Title: Proteins co-purifying with wild-type versus sensor-deleted Salmonella enterica Avs7 in phage T1-infected Escherichia coli

Avs7 is a bacterial antiphage defence protein of the STAND NTPase family. It has an N-terminal Cap4-type nuclease effector and a large C-terminal sensor region that recognises phage proteins. TwinStrep-tagged full-length Salmonella enterica Avs7, or a variant lacking the sensor region (residues 561–1523), was expressed in Escherichia coli K-12. The cells were infected with phage T1 for 30 minutes, and the bait was purified on Strep-Tactin resin to compare which host and phage proteins co-purify with each form.

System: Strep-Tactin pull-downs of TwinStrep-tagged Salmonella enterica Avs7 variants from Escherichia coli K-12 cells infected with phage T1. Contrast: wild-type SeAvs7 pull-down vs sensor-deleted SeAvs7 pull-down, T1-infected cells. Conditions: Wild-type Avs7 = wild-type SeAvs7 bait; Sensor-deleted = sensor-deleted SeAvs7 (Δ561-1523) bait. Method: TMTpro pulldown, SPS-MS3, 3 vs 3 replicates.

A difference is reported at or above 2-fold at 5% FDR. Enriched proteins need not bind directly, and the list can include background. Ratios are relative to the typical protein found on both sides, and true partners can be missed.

Of 358 proteins tested, 40 were enriched.

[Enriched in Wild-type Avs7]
• CspA, Cold shock protein CspA; 5.1-fold
• TsaD, tRNA N6-adenosine threonylcarbamoyltransferase; 5-fold
• GlmU, Bifunctional protein GlmU; 4.2-fold
• SuhB, Inositol-1-monophosphatase; 4.2-fold
• PrfC, Peptide chain release factor RF3; 4.2-fold
• MtlD, Mannitol-1-phosphate 5-dehydrogenase; 4-fold
• FabH, 3-oxoacyl-[acyl-carrier-protein] synthase 3; 3.8-fold
• LacC, Tagatose-6-phosphate kinase; 3.6-fold
• FabI, Enoyl-[acyl-carrier-protein] reductase; 3.6-fold
• AcpP, Acyl carrier protein; 3.6-fold
• ST47, major head protein; 3.5-fold
• Hpt, Hypoxanthine phosphoribosyltransferase; 3.5-fold
• TufA, Elongation factor Tu 1; 3.4-fold
• FabD, Malonyl CoA-acyl carrier protein transacylase; 3.3-fold
• Eda, KHG/KDPG aldolase; 3-fold
• AsnS, Asparagine--tRNA ligase; 2.9-fold
• Frr, Ribosome-recycling factor; 2.9-fold
• ArgS, Arginine--tRNA ligase; 2.8-fold
• GlnS, Glutamine--tRNA ligase; 2.7-fold
• HNNKPHEK_03983, hypothetical protein; 2.7-fold
• DeoC, Deoxyribose-phosphate aldolase; 2.7-fold
• Crr, PTS system glucose-specific EIIA component; 2.6-fold
• GapA, Glyceraldehyde-3-phosphate dehydrogenase A; 2.5-fold
• DeoB_2, Phosphopentomutase; 2.5-fold
• FbaA_1, Fructose-bisphosphate aldolase class 2; 2.5-fold
• PurA, Adenylosuccinate synthetase; 2.5-fold
• Pgk, Phosphoglycerate kinase; 2.5-fold
• FabB, 3-oxoacyl-[acyl-carrier-protein] synthase 1; 2.4-fold
• GpmI, 2,3-bisphosphoglycerate-independent phosphoglycerate mutase; 2.3-fold
• HupB, DNA-binding protein HU-beta; 2.3-fold
• AspS, Aspartate--tRNA ligase; 2.3-fold
• HldD, ADP-L-glycero-D-manno-heptose-6-epimerase; 2.3-fold
• GlmS, Glutamine--fructose-6-phosphate aminotransferase [isomerizing]; 2.3-fold
• Adk, Adenylate kinase; 2.2-fold
• GlyQ, Glycine--tRNA ligase alpha subunit; 2.2-fold
• SerS, Serine--tRNA ligase; 2.2-fold
• RpsN, 30S ribosomal protein S14; 2.1-fold
• Rho, Transcription termination factor Rho; 2.1-fold
• PyrG, CTP synthase; 2.1-fold
• YebC, putative transcriptional regulatory protein YebC; 2-fold

Two proteins enriched with the full-length bait are of particular interest, although they are not the most enriched: the T1 major head (capsid) protein ST47 and host elongation factor Tu (TufA). This fits the sensor region binding the capsid protein and EF-Tu acting as a partner in the assembled complex. Many other enriched rows are abundant cytoplasmic proteins from glycolysis, fatty acid synthesis (AcpP, FabH, FabI, FabD, FabB) and tRNA charging; these may reflect nonspecific binding to the much larger full-length protein rather than specific partners.